## Prelamin-A/C (Lmna) in Mus musculus (entries 1 to 239 of 718)

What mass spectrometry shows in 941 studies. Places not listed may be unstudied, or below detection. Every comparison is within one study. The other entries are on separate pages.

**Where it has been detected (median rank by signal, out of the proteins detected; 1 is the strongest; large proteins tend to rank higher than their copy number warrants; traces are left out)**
- E0771 cells; no. 6 of 6000 (1 study)
- alveolar macrophages; no. 9 of 4000 (1 study)
- fibroblasts; no. 14 of 6400 (2 studies, 6 to 21)
- podocytes; no. 12 of 5500 (2 studies, 10 to 15)
- glomerular endothelial cells; no. 11 of 4000 (1 study)
- tenocytes; no. 14 of 6200 (1 study)
- osteoclasts; no. 11 of 3400 (1 study)
- mesangial cells; no. 13 of 3500 (1 study)
- RAW264.7 cells (Mus musculus with Streptococcus suis); no. 12 of 2800 (1 study)
- muscle satellite cells; no. 12 of 2700 (1 study)
- colon epithelium (Mus musculus with Citrobacter rodentium); no. 19 of 6300 (1 study)
- skin fibroblasts; no. 18 of 5400 (1 study)
- muscle stem cells; no. 19 of 5900 (2 studies, 10 to 28)
- periodontal ligament; no. 6 of 500 (1 study)
- trachea; no. 10 of 1300 (1 study)
- NCU10K cells; no. 17 of 3600 (1 study)
- lymph node fibroblastic reticular cells; no. 15 of 2800 (1 study)
- NIH-3T3 cells; no. 19 of 4300 (9 studies, middle half 14 to 29)
- LLC cells; no. 22 of 5500 (1 study)
- glomeruli; no. 31 of 9700 (1 study)
- MC3T3 cells; no. 7 of 480 (1 study)
- kidney medullary cells; no. 21 of 4200 (1 study)
- EpH4 cells; no. 14 of 1800 (1 study)
- liver-recruited macrophages; no. 23 of 4600 (1 study)
- cerebral microvessels; no. 17 of 2300 (1 study)
- B16-F10 cells; no. 31 of 7400 (1 study)
- kidney glomerulus; no. 34 of 8800 (1 study)
- primary myoblasts; no. 26 of 5000 (2 studies, 5 to 47)
- alveolar type 2 cells; no. 23 of 3700 (1 study)
- peritoneal mast cells; no. 28 of 4700 (1 study)
- colon enterocytes; no. 16 of 1500 (1 study)
- CLU177 cells; no. 27 of 4100 (1 study)
- LM3 cells; no. 33 of 5800 (1 study)
- dorsal root ganglion macrophages; no. 19 of 1900 (1 study)
- colon epithelial cells; no. 31 of 4700 (5 studies, 23 to 57)
- hepatoma cells; no. 42 of 8600 (1 study)
- reprogrammed hepatocytes; no. 28 of 3800 (1 study)
- colon (Mus musculus with Citrobacter rodentium); no. 32 of 4700 (1 study)
- MH22a cells; no. 37 of 6300 (1 study)
- lung endothelial cells; no. 14 of 900 (1 study)
- TtT/GF cells; no. 21 of 2000 (1 study)
- thoracic aorta; no. 32 of 4400 (2 studies, 17 to 46)
- CT26 cells; no. 22 of 2100 (1 study)
- iKras PDAC cells; no. 36 of 5100 (1 study)
- paw skin; no. 42 of 6900 (2 studies, 41 to 43)
- lung tumor; no. 36 of 5000 (2 studies, 33 to 40)
- middle cerebral artery; no. 17 of 1100 (1 study)
- C2C12 cells; no. 37 of 4900 (3 studies, 33 to 39)
- pulmonary artery smooth muscle cells; no. 25 of 2200 (1 study)
- ear dermis; no. 24 of 2000 (1 study)
- RAW264.7 cells; no. 34 of 3800 (6 studies, 9 to 190)
- C2C12 myotubes; no. 33 of 3700 (4 studies, 12 to 420)
- Y1 cells; no. 33 of 3400 (1 study)
- pericytes; no. 41 of 5000 (1 study)
- distal colon; no. 45 of 6000 (1 study)
- back skin dermis; no. 26 of 1900 (1 study)
- forepaw; no. 36 of 3500 (1 study)
- embryonic fibroblasts; no. 43 of 4800 (26 studies, middle half 34 to 100)
- skin; no. 32 of 2600 (4 studies, 29 to 47)
- lung tumor-derived cells; no. 27 of 1800 (1 study)
- aortic arch; no. 27 of 1700 (3 studies, 24 to 38)
- flexor digitorum brevis muscle; no. 27 of 1700 (1 study)
- seminal vesicle; no. 17 of 560 (1 study)
- superior mesenteric artery; no. 36 of 2400 (1 study)
- tendon; no. 35 of 2300 (3 studies, 5 to 54)
- cardiac endothelial cells; no. 34 of 2100 (1 study)
- peripheral nerve; no. 40 of 2900 (1 study)
- skeletal muscle endothelial cells; no. 21 of 810 (1 study)
- lung fibroblasts; no. 63 of 7100 (1 study)
- peritoneal exudate cells; no. 52 of 4700 (1 study)
- heart endothelial cells; no. 22 of 820 (1 study)
- type II pneumocytes; no. 31 of 1600 (1 study)
- cortical thymic epithelial cells; no. 42 of 2900 (1 study)
- macrophages; no. 58 of 5500 (2 studies, 57 to 58)
- back skin; no. 47 of 3600 (1 study)
- calvarial osteoblasts; no. 55 of 4800 (1 study)
- proximal colon; no. 61 of 5900 (1 study)
- colon absorptive progenitor cells; no. 33 of 1600 (1 study)
- aorta; no. 43 of 2800 (6 studies, 22 to 64)
- intestinal crypts; no. 51 of 3800 (2 studies, 38 to 64)
- glomerulus; no. 56 of 4200 (5 studies, 32 to 62)
- nucleus pulposus; no. 58 of 4300 (1 study)
- gastric epithelial cells; no. 59 of 4400 (1 study)
- diaphragm; no. 73 of 6100 (1 study)
- small mesenteric artery; no. 31 of 1100 (1 study)
- B16 cells; no. 71 of 5600 (1 study)
- Renca cells; no. 30 of 920 (1 study)
- J774A.1 macrophages; no. 10 of 98 (1 study)
- colon; no. 58 of 3300 (12 studies, middle half 37 to 89)
- humerus; no. 16 of 240 (1 study)
- 3T3-L1 adipocytes; no. 56 of 3000 (1 study)
- cecum; no. 72 of 4200 (1 study)
- large intestine; no. 95 of 7300 (1 study)
- mast cells; no. 91 of 6600 (1 study)
- dorsal root ganglion; no. 100 of 7900 (3 studies, 58 to 160)
- abscess interface (Mus musculus with Staphylococcus aureus); no. 53 of 2200 (1 study)
- immortalized macrophages; no. 66 of 3400 (2 studies, 66 to 67)
- pancreatic cancer cells; no. 97 of 7100 (1 study)
- lung adenocarcinoma cells; no. 86 of 5500 (1 study)
- sublingual gland; no. 76 of 3900 (1 study)
- MEF cells; no. 88 of 5100 (1 study)
- colon crypt stem cells; no. 50 of 1600 (1 study)
- colonic mucus; no. 49 of 1500 (1 study)
- colon secretory progenitor cells; no. 43 of 1100 (1 study)
- hepatocellular carcinoma tumor; no. 43 of 1100 (1 study)
- ML-1 cells; no. 110 of 7000 (1 study)
- RIL-175 cells; no. 60 of 1900 (1 study)
- carotid artery; no. 24 of 300 (1 study)
- visceral adipose tissue; no. 110 of 6300 (2 studies, 51 to 180)
- J774A.1 cells; no. 82 of 3200 (2 studies, 50 to 120)
- sciatic nerve; no. 110 of 5500 (6 studies, 27 to 140)
- lung; no. 110 of 5000 (22 studies, middle half 41 to 130)
- mIMCD-3 cells; no. 110 of 5100 (2 studies, 65 to 150)
- circle of Willis; no. 98 of 4000 (1 study)
- stomach; no. 140 of 7700 (3 studies, 92 to 200)
- brain endothelial cells; no. 88 of 3100 (7 studies, 17 to 230)
- subcutaneous adipose tissue; no. 130 of 6200 (2 studies, 53 to 200)
- pancreatic cancer organoids; no. 120 of 5100 (1 study)
- colon tuft cells; no. 48 of 830 (1 study)
- ovary; no. 140 of 6900 (2 studies, 30 to 250)
- bone marrow inflammatory monocytes; no. 140 of 6700 (1 study)
- aortic root; no. 87 of 2400 (1 study)
- gonadal white adipocytes; no. 160 of 7600 (1 study)
- bone marrow-derived macrophages; no. 110 of 3600 (13 studies, middle half 83 to 130)
- mammary tumor cells; no. 94 of 2800 (2 studies, 12 to 180)
- cecal submucosal edema; no. 82 of 2100 (1 study)
- kidney abscess (Mus musculus with Staphylococcus aureus); no. 83 of 2100 (1 study)
- intestinal epithelial cells; no. 160 of 7300 (1 study)
- jejunum; no. 130 of 4500 (4 studies, 81 to 430)
- right atrium; no. 140 of 5500 (2 studies, 130 to 150)
- ileum; no. 75 of 1600 (3 studies, 56 to 99)
- BV-2 cells; no. 150 of 6000 (5 studies, 33 to 280)
- small cell lung cancer cells; no. 140 of 5700 (1 study)
- cortical projection neurons; no. 72 of 1400 (1 study)
- submandibular gland; no. 120 of 3900 (1 study)
- left atrium; no. 150 of 5300 (2 studies, 140 to 160)
- peritoneal macrophages; no. 170 of 6800 (1 study)
- preosteoclasts; no. 160 of 5600 (1 study)
- KP-1 cells; no. 130 of 3600 (1 study)
- cortical astrocytes; no. 130 of 3900 (2 studies, 70 to 190)
- cornea (Mus musculus with Homo sapiens); no. 62 of 830 (1 study)
- muscle-tendon junction; no. 130 of 3400 (1 study)
- IMG microglial cells; no. 190 of 7700 (2 studies, 120 to 270)
- kidney (Mus musculus with Mouse kidney parvovirus); no. 100 of 2100 (1 study)
- immortalized bone marrow-derived macrophages; no. 150 of 4400 (5 studies, 20 to 170)
- N9 microglia; no. 180 of 6300 (1 study)
- cornea; no. 70 of 1000 (2 studies, 63 to 78)
- bEnd.3 cells; no. 160 of 5300 (2 studies, 32 to 290)
- cochlea; no. 80 of 1300 (1 study)
- muscle; no. 130 of 3500 (3 studies, 85 to 160)
- Pfa1 cells; no. 140 of 4100 (1 study)
- MPC3 cells; no. 120 of 2500 (1 study)
- epididymal white adipose tissue; no. 160 of 4800 (5 studies, 51 to 440)
- intestinal smooth muscle; no. 72 of 960 (1 study)
- Pfa1 embryonic fibroblasts; no. 100 of 1900 (1 study)
- ileum (Mus musculus with Schistosoma mansoni); no. 78 of 1100 (1 study)
- BMA3.1A7 cells; no. 190 of 5500 (1 study)
- forebrain excitatory neurons; no. 180 of 4700 (1 study)
- KPK cells; no. 160 of 3700 (1 study)
- intestinal organoids; no. 180 of 4600 (3 studies, 170 to 760)
- gonadal adipose tissue; no. 210 of 6400 (1 study)
- small intestine; no. 190 of 5200 (3 studies, 150 to 460)
- intestine; no. 210 of 6000 (4 studies, 50 to 250)
- Neuro-2a cells; no. 200 of 5200 (4 studies, 53 to 310)
- AML12 cells; no. 180 of 4100 (3 studies, 29 to 230)
- small intestine epithelium; no. 180 of 4200 (2 studies, 110 to 260)
- embryo head; no. 260 of 7400 (1 study)
- cortical GFP-negative cells; no. 190 of 3900 (2 studies, 140 to 240)
- skeletal muscle; no. 170 of 3200 (17 studies, middle half 140 to 320)
- bone marrow-derived dendritic cells (Mus musculus with Murine coronavirus); no. 160 of 2600 (1 study)
- spinal cord neural stem cells; no. 230 of 5400 (1 study)
- lacrimal gland; no. 120 of 1500 (1 study)
- extensor digitorum longus muscle; no. 190 of 3400 (2 studies, 110 to 270)
- NSC-34 cells; no. 260 of 6300 (1 study)
- cancer-associated fibroblasts; no. 240 of 5500 (1 study)
- Hoxb8-derived macrophages; no. 240 of 5100 (2 studies, 180 to 300)
- subcutaneous white adipose tissue; no. 260 of 6100 (3 studies, 160 to 750)
- skeletal muscle fibers; no. 130 of 1500 (3 studies, 97 to 390)
- prostate; no. 190 of 3100 (2 studies, 190 to 200)
- J774A.1 cells (Mus musculus with Mycobacterium smegmatis); no. 73 of 430 (1 study)
- left ventricle; no. 240 of 4700 (6 studies, 130 to 340)
- pancreatic islets; no. 270 of 5500 (7 studies, 35 to 550)
- saliva; no. 190 of 2700 (1 study)
- renal proximal tubule cells; no. 160 of 2000 (1 study)
- right ventricle; no. 250 of 4800 (4 studies, 120 to 320)
- cardiac outflow tract; no. 290 of 6200 (1 study)
- synovial fluid cells; no. 210 of 3100 (1 study)
- spleen; no. 300 of 6300 (12 studies, middle half 160 to 570)
- PMJ2-R cells; no. 73 of 370 (1 study)
- prefrontal cortex; no. 290 of 5600 (4 studies, 220 to 520)
- soleus muscle; no. 210 of 2700 (9 studies, middle half 160 to 350)
- astrocytes; no. 330 of 6800 (2 studies, 140 to 510)
- intestinal villus; no. 130 of 1000 (1 study)
- heart left ventricle; no. 210 of 2500 (8 studies, middle half 160 to 250)
- heart infarct border zone; no. 230 of 2900 (1 study)
- lineage-negative bone marrow cells; no. 270 of 4000 (1 study)
- blastocyst; no. 280 of 4200 (5 studies, 150 to 740)
- Paneth cells (Mus musculus with Salmonella enterica); no. 290 of 4600 (1 study)
- heart; no. 250 of 3400 (37 studies, middle half 170 to 390)
- hepatocytes; no. 320 of 5300 (4 studies, 240 to 360)
- T cells; no. 350 of 6100 (3 studies, 290 to 2900)
- forearm bone; no. 360 of 6400 (1 study)
- Paneth cells; no. 310 of 4600 (1 study)
- γδT17 cells; no. 360 of 6100 (1 study)
- liver sinusoidal endothelial cells; no. 380 of 6500 (1 study)
- cultured microglia; no. 400 of 7000 (1 study)
- pelvis; no. 380 of 6100 (1 study)
- bone marrow-derived dendritic cells; no. 270 of 2900 (2 studies, 99 to 430)
- tibialis anterior muscle; no. 220 of 1900 (4 studies, 160 to 520)
- urinary catheter (Mus musculus with Enterococcus faecalis); no. 58 of 140 (1 study)
- forebrain; no. 340 of 4700 (2 studies, 66 to 620)
- thymus; no. 450 of 7900 (2 studies, 380 to 520)
- spinal cord stem cell cultures; no. 350 of 4900 (1 study)
- femur; no. 310 of 3700 (2 studies, 260 to 360)
- adipose tissue; no. 430 of 6500 (1 study)
- MIN6 cells; no. 400 of 5600 (2 studies, 99 to 710)
- kidney tubules; no. 420 of 6100 (2 studies, 380 to 460)
- Hepa 1-6 cells; no. 440 of 6100 (2 studies, 330 to 540)
- pancreatic epithelial cells; no. 420 of 5400 (1 study)
- kidney; no. 410 of 5100 (26 studies, middle half 280 to 510)
- bone marrow-derived macrophages (Mus musculus with Mycobacterium avium); no. 270 of 2100 (1 study)
- bone marrow; no. 300 of 2600 (5 studies, 180 to 700)
- triceps brachii muscle; no. 260 of 2000 (1 study)
- quadriceps muscle; no. 330 of 3100 (3 studies, 190 to 550)
- dentate gyrus granule cell layer; no. 360 of 3700 (1 study)
- pancreatic beta cells; no. 310 of 2700 (2 studies, 100 to 520)
- gastrocnemius muscle; no. 310 of 2700 (7 studies, 200 to 510)
- spermatogonia; no. 460 of 5900 (2 studies, 380 to 540)
- blood basophils; no. 380 of 3700 (1 study)
- splenic red pulp macrophages; no. 500 of 6400 (1 study)
- brown adipose tissue; no. 410 of 4300 (11 studies, middle half 300 to 520)
- MutuDC cells; no. 500 of 6400 (1 study)
- feces (microbial community with Mus musculus); no. 110 of 310 (1 study)
- granulosa cells; no. 360 of 3200 (1 study)
- microglia; no. 480 of 5600 (10 studies, middle half 320 to 670)
- kidney cortex; no. 280 of 1700 (2 studies, 100 to 450)
- neuroblastoma tumor; no. 600 of 8200 (2 studies, 310 to 900)
- suprachiasmatic nucleus; no. 260 of 1500 (1 study)
- pancreas; no. 420 of 4000 (4 studies, 160 to 590)